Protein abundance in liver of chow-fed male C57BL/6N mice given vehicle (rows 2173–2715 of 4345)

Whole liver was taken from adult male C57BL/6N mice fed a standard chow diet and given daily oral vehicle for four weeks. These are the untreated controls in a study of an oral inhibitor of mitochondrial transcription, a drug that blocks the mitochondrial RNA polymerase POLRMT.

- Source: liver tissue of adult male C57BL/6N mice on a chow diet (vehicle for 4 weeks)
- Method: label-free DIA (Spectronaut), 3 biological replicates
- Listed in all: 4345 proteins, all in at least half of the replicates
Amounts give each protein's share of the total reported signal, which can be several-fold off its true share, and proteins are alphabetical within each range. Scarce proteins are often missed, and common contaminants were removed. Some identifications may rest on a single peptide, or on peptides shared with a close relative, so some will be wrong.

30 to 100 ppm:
Acin1; Acyp1; Arhgdib; Arl8a/Arl8b; Cacybp; Cops7a; Diablo; Drg2; Ecm1.
F11r; Gns; Gyg1; Hmgb3; Hsd17b7; Idnk; Ist1; Kif1c; Lamtor5.
Lcat; Map2k3; Minar2; Mprip; Mrpl16; Mrpl17; Mrpl50; Mrps28; Myh11.
Naglu; Napsa; Nfia; Pef1; Ppme1; Psmb10; Psmf1; Ptpn6; Rab43.
Rbpms2; Sap18; Sdhaf4; Sec23ip; Slc25a25; Snrnp200; Supv3l1; Tiprl; Top1.
Tstd3; Uba2; Znf207.

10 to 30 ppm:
Aasdhppt; Abcb4; Abcb8; Abhd16a; Abhd6; Acbd3; Acot4; Acot7; Acsl4; Acss3; Actl6a; Adcy3; Adpgk; Adprs; Adss1; Aga; Agfg2; Agk; Agmo; Ahnak2; Akap1; Akt1s1; Alg2; Alg5; Anxa1; Anxa3; Ap1s1.
Ap3b1; Ap3d1; Ap3m1; Ap3s1; Api5; Apoc2; Araf; Arfgap1; Arfip1; Arl3; Armc1; Asrgl1; Atp6v1f; Atp6v1h; Atxn10; Aup1; Babam2; Bag6; Baiap2; Bccip; Bche; Bclaf1; Bet1; Bid; Bola2; Bola3; Bst2.
Bub3; C4bpa; C6; Ca8; Cab39; Capn1; Cavin1; Cbx1; Ccar1; Ccdc22; Ccdc25; Ccdc51; Cd2ap; Cd36; Cd82; Cd9; Cdc42bpb; Cds2; Ces2g; Cfhr4; Cggbp1; Chil3; Chkb; Chp1; Cideb; Clcc1; Clgn.
Cmc1; Cmpk2; Cnot1; Cnpy3; Coa6; Coa7; Cog1; Cog2; Col3a1; Commd2; Commd5; Cops5; Coro7; Cox15; Cox18; Cox19; Cox20; Cox7a2l; Cpn2; Cpsf6; Crat; Csk; Csrp3; Ctbp1; Ctss; Cul4a; Cutc.
Cyp39a1; Cyp4a14; Cyp4f13; Dag1; Dap3; Dapk1; Dcaf11; Dcaf8; Ddah2; Ddx46; Dhrs11; Dhrs3; Dhx30; Diaph1; Dmac1; Dmd; Dnajb1; Dnajb12; Dnajc19; Dpm3; Dpy19l1; Dsg2; Dtx3l; Dusp23; Dusp3; Dynll1; Ece1.
Ecpas; Edc4; Eef1e1; Efl1; Eif2b2; Eif2b5; Eif2s3y; Emc10; Eno2; Epb41l2; Epb41l5; Epn1; Eps15l1; Erc1; Ermp1; Ero1b; Esyt2; Etfrf1; Etnk2; Fam210b; Fam98b; Farp1; Flnc; Flot1; Fn3k; Fndc3a; Fubp3.
G6pdx; Gadd45gip1; Gfm2; Gfpt1; Glb1; Gltpd2; Gm20547; Gm21992; Gm56451; Gpr182; Gpx3; Grb2; Gucy2g; H1-2; H3-5/H3-3a; Hamp; Hcfc1; Hdac1; Hdgfl2; Herc4; Hexb; Hikeshi; Hnrnpr; Hnrnpul1; Hook3; Hopx; Hpcal1.
Hpn; Hs1bp3; Hspa14; Hspa4l; Icam1; Ier3ip1; Ift56; Ighg2c; Igtp; Ilf2; Ilf3; Inpp1; Ipo5; Ipo7; Isg15; Isoc2b; Itga1; Itga5; Jpt2; Kpna1; Lamtor1; Lancl1; Lbr; Lgals8; Lin7c; Lmbrd1; Lpgat1.
Lrrfip1; Lsm4; Lsm6; Lss; Luc7l; Luc7l2; Lyplal1; Map2k4; Mapre3; Marchf5; Marcksl1; Mdp1; Mecp2; Mesd; Mgst3; Micos10; Mob2; Mov10; Mpi; Mpv17; Mrpl14; Mrpl18; Mrpl19; Mrpl2; Mrpl21; Mrpl24; Mrpl28.
Mrpl34; Mrpl37; Mrpl38; Mrpl39; Mrpl40; Mrpl41; Mrpl43; Mrpl44; Mrpl46; Mrpl49; Mrpl53; Mrpl58; Mrps2; Mrps21; Mrps22; Mrps24; Mrps25; Mrps26; Mrps30; Mrps31; Mrps33; Mrps5; Mrps6; Msrb1; mt-Co3; Mt-Cyb; Mtap.
Mtnd4; Mvk; Mylk; Myo18a; Myo1d; Nae1; Nagk; Nap1l1; Nat8; Nceh1; Ncstn; Ndufaf3; Nedd4; Nf2; Nfib; Nhlrc2; Nhp2; Nln; Nmi; Nmral1; Nmt2; Nop10; Npc1; Nsun2; Nt5c3a; Nudt16; Nudt2.
Nudt5; Nudt8; Numb; Nup62; Orm1; Ormdl2; Os9; Osbpl1a; Osgep; P2rx4; Pabpn1; Pafah1b1; Paip1; Palmd; Paqr9; Parp9; Parva; Pcmtd1; Pcnp; Pea15; Pex11b; Pex3; Pfdn1; Pfdn2; Pfdn6; Pgam5; Pgm2.
Pgpep1; Phactr4; Phkg2; Phpt1; Pid1; Pigs; Pik3ap1; Pin1; Pin4; Pitpna; Pkp2; Pla2g15; Plin4; Plpp3; Pmvk; Ppil1; Ppm1f; Ppm1g; Ppox; Ppp1cb; Ppp1cc; Ppp1r2; Ppp5c; Ppp6r3; Prkaa2; Prkab1; Prkra.
Prmt5; Prorsd1; Prpf40a; Prpf8; Prps2; Prrc2c; Psip1; Psmb9; Psme3; Psmg1; Ptpn11; Pts; Pxmp4; Pyurf; Q91WE4 (UPF0729 protein C18orf32 homolog); Rab21; Rab32; Rab8a; Rabif; Raly; Ranbp2; Rap2c; Rbm3; Rbx1; Rcc1; Rdh14; Rex1bd.
Rexo2; Rhog; Rhot2; Rigi; Rnf114; Rnf214; Rnps1; Romo1; Rpe; Rprd1b; Rtn4; Rtn4ip1; Rufy3; Ruvbl2; S100a9; Sc5d; Scamp1; Scamp3; Sdsl; Sec16b; Sel1l; Septin11; Serpinb9; Serping1; Sf1; Sf3a2; Sf3b5.
Sfxn5; Sgsh; Shfl; Sirt2; Skic8; Slc16a10; Slc25a16; Slc25a23; Slc33a1; Slc35d1; Slc38a4; Smap2; Smim20; Smpd2; Smu1; Snap47; Snrnp70; Snrpc; Snx1; Snx12; Son; Spag9; Sqstm1; Srrm1; Srsf4; Stam; Stat3.
Stau1; Stx12; Sumo1; Tagln; Taok3; Tars2; Tat; Tbc1d30; Tbrg4; Tcerg1; Tcirg1; Timm17b; Timm22; Tinagl1; Tjp2; Tlcd4; Tmed7; Tmem38b; Tmem43; Tmem97; Tnks1bp1; Tom1; Tpk1; Tpm2; Trabd; Trappc3; Triap1.
Trim25; Trnt1; Tspan9; Tspo; Tsr2; Tstd1; Ttll12; Ttyh2; Txndc15; Tymp; Ubap2l; Ube2g2; Ube2h; Ube4a; Ubl5; Ubqln2; Ubr4; Ubtf; Umps; Usp24; Usp47; Vac14; Vamp3; Vkorc1l1; Vnn1; Vps26b; Vps28.
Wasf2; Wbp2; Xpnpep1; Xpnpep3; Xpo7; Yme1l1; Ythdf3; Zc3h15; Zfp790.